**Trypanosoma cruzi TCDM_14276 DoxX [V5BQ15]**

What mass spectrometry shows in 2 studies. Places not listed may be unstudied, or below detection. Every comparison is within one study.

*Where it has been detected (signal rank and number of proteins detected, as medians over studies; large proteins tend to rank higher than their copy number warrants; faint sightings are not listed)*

• cultured cells [rank 1700 of 3400 (2 studies, 1700 to 1800)]

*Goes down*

• metacyclic trypomastigotes vs epimastigotes, in Trypanosoma cruzi Sylvio X10 metacyclic trypomastigotes purified from culture vs Trypanosoma cruzi Sylvio X10 epimastigotes from axenic culture: 1.9x (n=4)
• amastigotes vs epimastigotes, in Trypanosoma cruzi Sylvio X10 amastigotes purified from infected H9-C2 cardiomyocyte cultures vs Trypanosoma cruzi Sylvio X10 epimastigotes from axenic culture: 2.1x (n=4)